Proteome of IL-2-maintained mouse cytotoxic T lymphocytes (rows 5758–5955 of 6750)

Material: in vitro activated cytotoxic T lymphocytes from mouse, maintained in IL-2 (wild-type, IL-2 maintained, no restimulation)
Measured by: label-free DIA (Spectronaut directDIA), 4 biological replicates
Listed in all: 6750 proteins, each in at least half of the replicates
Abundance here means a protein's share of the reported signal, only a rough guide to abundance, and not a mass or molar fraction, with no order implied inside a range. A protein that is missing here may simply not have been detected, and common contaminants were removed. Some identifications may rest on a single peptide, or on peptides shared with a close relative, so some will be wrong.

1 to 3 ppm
ATP-binding cassette sub-family B member 6 (Abcb6)
1-acylglycerol-3-phosphate O-acyltransferase ABHD5 (Abhd5)
Ankyrin repeat and BTB/POZ domain-containing protein 2 (Abtb2)
Type-1 angiotensin II receptor-associated protein (Agtrap)
Alpha-ketoglutarate-dependent dioxygenase alkB homolog 4 (Alkbh4)
Rho GTPase-activating protein 12 (Arhgap12)
ADP-ribosylation factor-like protein 5A (Arl5a)
Sarcoplasmic/endoplasmic reticulum calcium ATPase regulator ARLN (Arln)
Cyclic AMP-dependent transcription factor ATF-7 (Atf7)
Ubiquitin-like protein ATG12 (Atg12)
BAG family molecular chaperone regulator 4 (Bag4)
BCLAF1 and THRAP3 family member 3 (Bclaf3)
Mitochondrial chaperone BCS1 (Bcs1l)
Protein BRICK1 (Brk1)
Phospholipid transfer protein C2CD2L (C2cd2l)
Coiled-coil domain-containing protein 174 (Ccdc174)
Coiled-coil domain-containing protein 92 (Ccdc92)
CD160 antigen (Cd160)
CD226 antigen (Cd226)
CDC42 small effector protein 1 (Cdc42se1)
Cyclin-dependent kinase 4 inhibitor D (Cdkn2d)
DENN domain-containing protein 3 (Dennd3)
Dysbindin (Dtnbp1)
Endoplasmic reticulum lectin 1 (Erlec1)
FAST kinase domain-containing protein 2, mitochondrial (Fastkd2)
Gamma-aminobutyric acid receptor-associated protein (Gabarap)
Gem-associated protein 8 (Gemin8)
Glycerol-3-phosphate acyltransferase 1, mitochondrial (Gpam)
G-protein coupled receptor 143 (Gpr143)
H-2 class II histocompatibility antigen, A beta chain (H2-Ab1)
HEAT repeat-containing protein 5A (Heatr5a)
Hypoxia-inducible factor 1-alpha inhibitor (Hif1an)
Protein Hook homolog 1 (Hook1)
Homologous recombination OB-fold protein (Hrob)
Interleukin-1 alpha (Il1a)
Interleukin-2 (Il2)
IQ motif containing GTPase activating protein 3 (Iqgap3)
Krev interaction trapped protein 1 (Krit1)
KxDL motif-containing protein 1 (Kxd1)
Leptin receptor overlapping transcript-like 1 (Leprotl1)
U7 snRNA-associated Sm-like protein LSm10 (Lsm10)
MBT domain-containing protein 1 (Mbtd1)
Male-enhanced antigen 1 (Mea1)
Myocyte-specific enhancer factor 2A (Mef2a)
Major facilitator superfamily domain-containing protein 6 (Mfsd6)
Cobalamin trafficking protein CblD (Mmadhc)
M-phase-specific PLK1-interacting protein (Mplkip)
Large ribosomal subunit protein mL51 (Mrpl51)
Small ribosomal subunit protein uS12m (Mrps12)
Metallothionein-3 (Mt3)
Mdm2-binding protein (Mtbp)
Myosin, heavy chain 15 (Myh15)
NGFI-A-binding protein 1 (Nab1)
NF-kappa-B inhibitor alpha (Nfkbia)
GATOR1 complex protein NPRL3 (Nprl3)
Ig lambda-1 chain C region (P01843)
P2X purinoceptor 4 (P2rx4)
Glucose 1,6-bisphosphate synthase (Pgm2l1)
Phosphatidylinositol 4-phosphate 3-kinase C2 domain-containing subunit alpha (Pik3c2a)
Piwi-like protein 1 (Piwil1)
Pleckstrin homology domain containing, family A member 5 (Plekha5)
DNA polymerase delta subunit 4 (Pold4)
PRELI domain-containing protein 1, mitochondrial (Prelid1)
cAMP-dependent protein kinase catalytic subunit PRKX (Prkx)
Vitamin K-dependent protein S (Pros1)
Homologous-pairing protein 2 homolog (Psmc3ip)
Protein C19orf12 homolog (Q8WUR0)
Ribokinase (Rbks)
Rabenosyn-5 (Rbsn)
Roquin-1 (Rc3h1)
Transcription factor RelB (Relb)
Rapamycin-insensitive companion of mTOR (Rictor)
Protein RUFY3 (Rufy3)
Runt-related transcription factor 1 (Runx1)
SH3KBP1-binding protein 1 (Shkbp1)
SKA complex subunit 1 (Ska1)
Src kinase-associated phosphoprotein 2 (Skap2)
Nucleotide sugar transporter SLC35B4 (Slc35b4)
Solute carrier family 35 member F2 (Slc35f2)
Sphingomyelin phosphodiesterase 2 (Smpd2)
Spermatogenesis-associated protein 13 (Spata13)
Serglycin (Srgn)
Serine/threonine-protein kinase STK11 (Stk11)
Serine/threonine-protein kinase 11-interacting protein (Stk11ip)
TLE family member 5 (Tle5)
Transmembrane protein 120A (Tmem120a)
Trafficking protein particle complex subunit 6A (Trappc6a)
Hamartin (Tsc1)
Guanine nucleotide exchange factor VAV3 (Vav3)
Zinc finger and BTB domain-containing protein 11 (Zbtb11)
Transcriptional regulator Kaiso (Zbtb33)
Zinc finger matrin-type protein 3 (Zmat3)
Zinc finger MYM-type protein 3 (Zmym3)
Zinc finger protein 106 (Znf106)
Zinc finger protein 281 (Znf281)

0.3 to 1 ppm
Adenosine deaminase domain-containing protein 2 (Adad2)
tRNA-specific adenosine deaminase 1 (Adat1)
AP-4 complex subunit epsilon-1 (Ap4e1)
Apolipoprotein E (Apoe)
Aspartate beta-hydroxylase domain-containing protein 1 (Asphd1)
Galactosylgalactosylxylosylprotein 3-beta-glucuronosyltransferase 3 (B3gat3)
Bcl-2-binding component 3 (Bbc3)
CDK2-associated and cullin domain-containing protein 1 (Cacul1)
Calpain-7 (Capn7)
Thyroid transcription factor 1-associated protein 26 (Ccdc59)
Coiled-coil domain-containing protein 85C (Ccdc85c)
Centromere protein Q (Cenpq)
Cilia- and flagella-associated protein 418 (Cfap418)
Chromosome transmission fidelity protein 8 homolog (Chtf8)
Ceroid-lipofuscinosis, neuronal 6 (Cln6)
Cytochrome c oxidase subunit 7B, mitochondrial (Cox7b)
CREB-regulated transcription coactivator 2 (Crtc2)
Casein kinase I isoform gamma-2 (Csnk1g2)
Cytochrome P450 2S1 (Cyp2s1)
Leydig cell tumor 10 kDa protein homolog (D8Ertd738e)
DENN domain-containing protein 1A (Dennd1a)
Dolichyldiphosphatase 1 (Dolpp1)
Protein DOP1B (Dop1b)
UDP-N-acetylglucosamine--dolichyl-phosphate N-acetylglucosaminephosphotransferase (Dpagt1)
Dual specificity protein phosphatase 12 (Dusp12)
Exocyst complex component 6B (Exoc6b)
F-box/SPRY domain-containing protein 1 (Fbxo45)
Flt3-interacting zinc finger protein 1 (Fiz1)
Neutral alpha-glucosidase C (Ganc)
Vasculin (Gpbp1)
Protein GPR108 (Gpr108)
Heat shock protein beta-1 (Hspb1)
Zinc finger protein Eos (Ikzf4)
Inhibitor of growth protein 1 (Ing1)
KICSTOR complex protein ITFG2 (Itfg2)
Integral membrane protein 2C (Itm2c)
Protein Jumonji (Jarid2)
Histone acetyltransferase KAT6A (Kat6a)
Dyslexia-associated protein KIAA0319-like protein (Kiaa0319l)
Kinesin-like protein KIF1B (Kif1b)
Kinesin-like protein KIF3B (Kif3b)
Laminin subunit gamma-1 (Lamc1)
Microspherule protein 1 (Mcrs1)
Mediator of RNA polymerase II transcription subunit 9 (Med9)
Myeloid/lymphoid or mixed-lineage leukemia; translocated to, 6 (Mllt6)
Vacuolar fusion protein MON1 homolog A (Mon1a)
rRNA methyltransferase 1, mitochondrial (Mrm1)
rRNA methyltransferase 3, mitochondrial (Mrm3)
Small ribosomal subunit protein bS18m (Mrps18c)
NADH-ubiquinone oxidoreductase chain 3 (mt-Nd3)
Mitochondrial fission regulator 2 (Mtfr2)
Methionine synthase reductase (Mtrr)
Deubiquitinase MYSM1 (Mysm1)
Nuclear receptor subfamily 2 group C member 1 (Nr2c1)
Nuclear exosome regulator NRDE2 (Nrde2)
5'-nucleotidase domain-containing protein 3 (Nt5dc3)
N-glycosylase/DNA lyase (Ogg1)
Pre-B-cell leukemia transcription factor-interacting protein 1 (Pbxip1)
Protein-L-isoaspartate O-methyltransferase domain-containing protein 2 (Pcmtd2)
Retinal rod rhodopsin-sensitive cGMP 3',5'-cyclic phosphodiesterase subunit delta (Pde6d)
[Pyruvate dehydrogenase [acetyl-transferring]]-phosphatase 1, mitochondrial (Pdp1)
Pyroglutamyl-peptidase 1 (Pgpep1)
Pleckstrin homology-like domain family A member 3 (Phlda3)
Phosphatidylinositol glycan anchor biosynthesis, class G (Pigg)
GPI alpha-1,4-mannosyltransferase I, stabilizing subunit (Pigx)
Protein phosphatase 1D (Ppm1d)
Proline and serine-rich protein 1 (Proser1)
Proline-rich protein 14 (Prr14)
Securin (Pttg1)
UPF0688 protein C1orf174 homolog (Q80WR5)
UPF0538 protein C2orf76 homolog (Q9CRW3)
Coiled-coil domain-containing protein R3HCC1L (R3hcc1l)
R3H domain-containing protein 4 (R3hdm4)
RB1-inducible coiled-coil protein 1 (Rb1cc1)
Ribosomal biogenesis factor (Rbis)
Retinol dehydrogenase 13 (Rdh13)
Rho-related GTP-binding protein RhoQ (Rhoq)
RAD50-interacting protein 1 (Rint1)
RecQ-mediated genome instability protein 2 (Rmi2)
E3 ubiquitin-protein ligase RNF169 (Rnf169)
E3 ubiquitin-protein ligase RNF170 (Rnf170)
Ribonuclease P protein subunit p14 (Rpp14)
SLAIN motif-containing protein 1 (Slain1)
Solute carrier family 12 member 9 (Slc12a9)
Sodium/hydrogen exchanger 1 (Slc9a1)
Solute carrier organic anion transporter family member 4A1 (Slco4a1)
TATA box-binding protein-associated factor RNA polymerase I subunit A (Taf1a)
Transport and Golgi organization protein 6 homolog (Tango6)
Transcription factor 20 (Tcf20)
Transmembrane protein 161A (Tmem161a)
Transmembrane protein 163 (Tmem163)
Transmembrane protein 41A (Tmem41a)
TP53-regulated inhibitor of apoptosis 1 (Triap1)
Pseudouridylate synthase TRUB2, mitochondrial (Trub2)
Tetraspanin-14 (Tspan14)
Tetraspanin-31 (Tspan31)
Thioredoxin reductase 3 (Txnrd3)
Ubiquitin-ribosomal protein eL40 fusion protein (Uba52)
Ubiquitin-conjugating enzyme E2 D1 (Ube2d1)
Ubiquitin carboxyl-terminal hydrolase 12 (Usp12)
Zinc finger protein 346 (Znf346)
Zinc finger protein 48 (Znf48)
Zinc finger protein 687 (Znf687)